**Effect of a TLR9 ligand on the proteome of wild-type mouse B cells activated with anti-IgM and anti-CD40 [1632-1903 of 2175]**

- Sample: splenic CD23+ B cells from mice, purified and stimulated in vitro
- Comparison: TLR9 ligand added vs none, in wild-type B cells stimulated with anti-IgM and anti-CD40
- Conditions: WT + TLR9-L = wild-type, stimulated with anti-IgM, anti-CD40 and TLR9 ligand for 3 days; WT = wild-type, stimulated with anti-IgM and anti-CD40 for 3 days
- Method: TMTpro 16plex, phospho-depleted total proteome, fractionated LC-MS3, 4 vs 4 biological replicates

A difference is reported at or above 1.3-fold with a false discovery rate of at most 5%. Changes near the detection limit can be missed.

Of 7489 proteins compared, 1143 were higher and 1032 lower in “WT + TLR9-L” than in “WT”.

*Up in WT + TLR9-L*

| Gene | Factor | Consistent replicates |
| --- | --- | --- |
| Focad | 1.4x | 4/4 |
| Lap3 | 1.4x | 4/4 |
| Tulp3 | 1.4x | 4/4 |
| Nop9 | 1.4x | 4/4 |
| A630001G21Rik | 1.4x | 4/4 |
| Abce1 | 1.4x | 4/4 |
| Tmem263 | 1.4x | 4/4 |
| Ppp1r12c | 1.4x | 4/4 |
| P01644 | 1.4x | 4/4 |
| Trpc4ap | 1.4x | 4/4 |
| Tars1 | 1.4x | 4/4 |
| Rnf10 | 1.4x | 4/4 |
| Tor2a | 1.4x | 4/4 |
| Atp7a | 1.4x | 4/4 |
| Nucb1 | 1.4x | 4/4 |
| Atpaf2 | 1.4x | 4/4 |
| Dcaf1 | 1.4x | 4/4 |
| Amacr | 1.4x | 4/4 |
| Snx14 | 1.4x | 4/4 |
| Adi1 | 1.4x | 4/4 |
| Ssh2 | 1.4x | 4/4 |
| Srpk1 | 1.4x | 4/4 |
| Crybg1 | 1.4x | 4/4 |
| Chuk | 1.4x | 4/4 |
| Cep85 | 1.4x | 4/4 |
| Mthfr | 1.4x | 4/4 |
| Stk38 | 1.4x | 4/4 |
| Sfxn1 | 1.4x | 4/4 |
| C6EQH2 | 1.4x | 4/4 |
| Eppk1 | 1.4x | 4/4 |
| mKIAA0034 | 1.4x | 4/4 |
| Rad54l2 | 1.4x | 4/4 |
| Thada | 1.4x | 4/4 |
| Atxn2 | 1.4x | 4/4 |
| Atp2a2 | 1.4x | 4/4 |
| Myo6 | 1.4x | 4/4 |
| Tst | 1.4x | 4/4 |
| Adprm | 1.4x | 4/4 |
| Psmd10 | 1.4x | 4/4 |
| Polk | 1.4x | 4/4 |
| Akap9 | 1.4x | 4/4 |
| Rpf2 | 1.4x | 4/4 |
| Srpra | 1.4x | 4/4 |
| Atp2b1 | 1.4x | 4/4 |
| Nmnat3 | 1.4x | 4/4 |
| Tsg101 | 1.4x | 4/4 |
| Vps37b | 1.4x | 4/4 |
| Wdr36 | 1.4x | 4/4 |
| Helz | 1.4x | 4/4 |
| Asrgl1 | 1.4x | 4/4 |
| Micall1 | 1.4x | 4/4 |
| Ube2h | 1.4x | 4/4 |
| Ccm2 | 1.4x | 4/4 |
| Grk2 | 1.4x | 4/4 |
| Gbp2 | 1.4x | 4/4 |
| Acot11 | 1.4x | 4/4 |
| Ruvbl1 | 1.4x | 4/4 |
| Eif2b3 | 1.4x | 4/4 |
| Psmd7 | 1.4x | 4/4 |
| Dgcr6 | 1.4x | 4/4 |
| Ndufaf6 | 1.4x | 4/4 |
| Ngrn | 1.4x | 4/4 |
| Ankzf1 | 1.4x | 4/4 |
| Lrrc57 | 1.4x | 4/4 |
| Trim27 | 1.4x | 4/4 |
| Imp3 | 1.4x | 4/4 |
| Hpcal1 | 1.4x | 4/4 |
| Eif2b4 | 1.4x | 4/4 |
| Creld1 | 1.4x | 4/4 |
| Psmd1 | 1.4x | 4/4 |
| Natd1 | 1.4x | 4/4 |
| R3hdm1 | 1.4x | 4/4 |
| Dck | 1.4x | 4/4 |
| Sun1 | 1.4x | 4/4 |
| Sqle | 1.4x | 4/4 |
| Bcl2l14 | 1.4x | 4/4 |
| Lias | 1.4x | 4/4 |
| Thap12 | 1.4x | 4/4 |
| Heatr3 | 1.4x | 4/4 |
| Trappc6a | 1.4x | 4/4 |
| Rpl34 | 1.4x | 4/4 |
| Ube2f | 1.4x | 4/4 |
| Tmlhe | 1.4x | 4/4 |
| Slc7a6 | 1.4x | 4/4 |
| Gfpt1 | 1.4x | 4/4 |
| Ube2o | 1.4x | 4/4 |
| Tet2 | 1.4x | 4/4 |
| Slc16a10 | 1.4x | 4/4 |
| Dmxl2 | 1.4x | 4/4 |
| Clk3 | 1.4x | 4/4 |
| Ndufv3 | 1.4x | 4/4 |
| C4a | 1.4x | 4/4 |
| Utp20 | 1.4x | 4/4 |
| Eif2s2 | 1.4x | 4/4 |
| Ddx31 | 1.4x | 4/4 |
| Brwd3 | 1.4x | 4/4 |
| Zfand6 | 1.4x | 4/4 |
| Usp40 | 1.4x | 4/4 |
| Ruvbl2 | 1.4x | 4/4 |
| Fryl | 1.4x | 4/4 |
| Ttc39b | 1.4x | 4/4 |
| Dusp7 | 1.4x | 4/4 |
| Alg2 | 1.4x | 4/4 |
| Rps9 | 1.4x | 4/4 |
| Nom1 | 1.4x | 4/4 |
| Tpcn1 | 1.4x | 4/4 |
| Fyttd1 | 1.4x | 4/4 |
| Psmc5 | 1.4x | 4/4 |
| Npm3 | 1.4x | 4/4 |
| Eprs1 | 1.4x | 4/4 |
| Gga3 | 1.4x | 4/4 |
| Xpnpep1 | 1.4x | 4/4 |
| Cd47 | 1.4x | 4/4 |
| Sdf4 | 1.4x | 4/4 |
| Krr1 | 1.4x | 4/4 |
| Rpl37a | 1.4x | 4/4 |
| Rnf113a1 | 1.4x | 4/4 |
| Yars2 | 1.4x | 4/4 |
| Eef1akmt2 | 1.4x | 4/4 |
| Eif4a2 | 1.4x | 4/4 |
| Senp3 | 1.4x | 4/4 |
| Herc1 | 1.4x | 4/4 |
| Nfkbia | 1.4x | 4/4 |
| Pan3 | 1.4x | 4/4 |
| Orc3 | 1.4x | 4/4 |
| Wdr3 | 1.4x | 4/4 |
| Rcl1 | 1.4x | 4/4 |
| Plxnd1 | 1.4x | 4/4 |
| Tmem106b | 1.4x | 4/4 |
| Sec24a | 1.4x | 4/4 |
| Lats1 | 1.4x | 4/4 |
| Dhdh | 1.4x | 4/4 |
| Cntrob | 1.4x | 4/4 |
| Gbf1 | 1.4x | 4/4 |
| Pdcd11 | 1.4x | 4/4 |
| Psmd11 | 1.4x | 4/4 |

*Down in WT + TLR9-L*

| Gene name | Factor | Consistent replicates |
| --- | --- | --- |
| 1810030O07Rik | 1.4x | 4/4 |
| Hcls1 | 1.4x | 4/4 |
| Daglb | 1.4x | 4/4 |
| Syf2 | 1.4x | 4/4 |
| Cox4i1 | 1.4x | 4/4 |
| Sh2d2a | 1.4x | 4/4 |
| Acot2 | 1.4x | 4/4 |
| Carmil2 | 1.4x | 4/4 |
| Kmt2e | 1.4x | 4/4 |
| Memo1 | 1.4x | 4/4 |
| Zbtb2 | 1.4x | 4/4 |
| Lmna | 1.4x | 4/4 |
| Fchsd1 | 1.4x | 4/4 |
| Dpysl2 | 1.4x | 4/4 |
| Actc1 | 1.4x | 4/4 |
| Atp5k | 1.4x | 4/4 |
| Isoc2a | 1.4x | 4/4 |
| Mcur1 | 1.4x | 4/4 |
| Psmf1 | 1.4x | 4/4 |
| Gpank1 | 1.4x | 4/4 |
| Ireb2 | 1.4x | 4/4 |
| Ythdf2 | 1.4x | 4/4 |
| Rsl1 | 1.4x | 4/4 |
| Ctsc | 1.4x | 4/4 |
| Letmd1 | 1.4x | 4/4 |
| Slc38a2 | 1.4x | 4/4 |
| Pigb | 1.4x | 4/4 |
| Ptprc | 1.4x | 4/4 |
| Ptpn7 | 1.4x | 4/4 |
| Gmppb | 1.4x | 4/4 |
| Ugdh | 1.4x | 4/4 |
| Apmap | 1.4x | 4/4 |
| H2-Ob | 1.4x | 4/4 |
| Fyco1 | 1.4x | 4/4 |
| Lig1 | 1.4x | 4/4 |
| Mllt10 | 1.4x | 4/4 |
| Rnaseh2a | 1.4x | 4/4 |
| Setd1b | 1.4x | 4/4 |
| Tfpt | 1.4x | 4/4 |
| Mef2a | 1.4x | 4/4 |
| Amdhd2 | 1.4x | 4/4 |
| Resf1 | 1.4x | 4/4 |
| S100pbp | 1.4x | 4/4 |
| Rbm12b1 | 1.4x | 4/4 |
| Tmem160 | 1.4x | 4/4 |
| Ubtf | 1.4x | 4/4 |
| Dpagt1 | 1.4x | 4/4 |
| Ifi211 | 1.4x | 4/4 |
| Pold3 | 1.4x | 4/4 |
| Dhcr24 | 1.4x | 4/4 |
| Zfp953 | 1.4x | 4/4 |
| Atp5mg | 1.4x | 4/4 |
| Mat2b | 1.4x | 4/4 |
| Polr2m | 1.4x | 4/4 |
| Brip1 | 1.4x | 4/4 |
| Cd48 | 1.4x | 4/4 |
| Cenpv | 1.4x | 4/4 |
| Cyth4 | 1.3x | 4/4 |
| Wdr44 | 1.3x | 4/4 |
| Cbfb | 1.3x | 4/4 |
| Cox7c | 1.3x | 4/4 |
| Nudt16l1 | 1.3x | 4/4 |
| Aurkb | 1.3x | 4/4 |
| Ube2a | 1.3x | 4/4 |
| Top3a | 1.3x | 4/4 |
| Mbd3 | 1.3x | 4/4 |
| Zfp119b | 1.3x | 4/4 |
| Racgap1 | 1.3x | 4/4 |
| Rmi1 | 1.3x | 4/4 |
| Gtpbp8 | 1.3x | 4/4 |
| Prnp | 1.3x | 4/4 |
| Prpsap2 | 1.3x | 4/4 |
| Unc93b1 | 1.3x | 4/4 |
| Tjp2 | 1.3x | 4/4 |
| Ndufb3 | 1.3x | 4/4 |
| Wdr62 | 1.3x | 4/4 |
| Dido1 | 1.3x | 4/4 |
| Adissp | 1.3x | 4/4 |
| Zfp384 | 1.3x | 4/4 |
| Kdsr | 1.3x | 4/4 |
| Zgrf1 | 1.3x | 4/4 |
| Bcl2l13 | 1.3x | 4/4 |
| Ptp4a1 | 1.3x | 4/4 |
| Chtf18 | 1.3x | 4/4 |
| Vdac1 | 1.3x | 4/4 |
| Ncaph2 | 1.3x | 4/4 |
| Mtmr4 | 1.3x | 4/4 |
| Q8K039 | 1.3x | 4/4 |
| Fam50a | 1.3x | 4/4 |
| Cradd | 1.3x | 4/4 |
| Rad18 | 1.3x | 4/4 |
| Atad2 | 1.3x | 4/4 |
| Rpa1 | 1.3x | 4/4 |
| Uchl3 | 1.3x | 4/4 |
| Ppp4c | 1.3x | 4/4 |
| Ccnb2 | 1.3x | 4/4 |
| Atp1b3 | 1.3x | 4/4 |
| Cdk1 | 1.3x | 4/4 |
| Dgcr8 | 1.3x | 4/4 |
| Mier1 | 1.3x | 4/4 |
| Rcbtb2 | 1.3x | 4/4 |
| Atxn7l3b | 1.3x | 4/4 |
| Snw1 | 1.3x | 4/4 |
| Phf1 | 1.3x | 4/4 |
| Znf296 | 1.3x | 4/4 |
| Cgrrf1 | 1.3x | 4/4 |
| Ndufa13 | 1.3x | 4/4 |
| Hscb | 1.3x | 4/4 |
| Gstk1 | 1.3x | 4/4 |
| Pcyt1a | 1.3x | 4/4 |
| Csad | 1.3x | 4/4 |
| Uba7 | 1.3x | 4/4 |
| Mapk1 | 1.3x | 4/4 |
| Dpp7 | 1.3x | 4/4 |
| Znf318 | 1.3x | 4/4 |
| Yaf2 | 1.3x | 4/4 |
| Tnrc6c | 1.3x | 4/4 |
| Msn | 1.3x | 4/4 |
| Coro1c | 1.3x | 4/4 |
| Sfpq | 1.3x | 4/4 |
| Usp37 | 1.3x | 4/4 |
| Pepd | 1.3x | 4/4 |
| Smarcc2 | 1.3x | 4/4 |
| Mnt | 1.3x | 4/4 |
| Pld3 | 1.3x | 4/4 |
| Plscr1 | 1.3x | 4/4 |
| Fnbp1 | 1.3x | 4/4 |
| Ino80b | 1.3x | 4/4 |
| Slu7 | 1.3x | 4/4 |
| Homer1 | 1.3x | 4/4 |
| Cic | 1.3x | 4/4 |
| Znf639 | 1.3x | 4/4 |
| Khsrp | 1.3x | 4/4 |
| Cdca7l | 1.3x | 4/4 |
| Stk17b | 1.3x | 4/4 |
| B4galt3 | 1.3x | 4/4 |